Title: Plasmodium falciparum PF3D7_0924300 (Thiamine pyrophosphokinase)

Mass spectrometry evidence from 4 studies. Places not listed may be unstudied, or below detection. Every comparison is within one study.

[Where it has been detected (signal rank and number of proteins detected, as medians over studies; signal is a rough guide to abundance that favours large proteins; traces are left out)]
- asexual blood stage (Plasmodium falciparum with Homo sapiens): no. 2100 of 5900 (1 study)
- stage V gametocytes: no. 1300 of 2300 (1 study)
- cultured cells: no. 1800 of 3800 (2 studies, 1600 to 2000)
- gametocytes: no. 2100 of 4300 (1 study)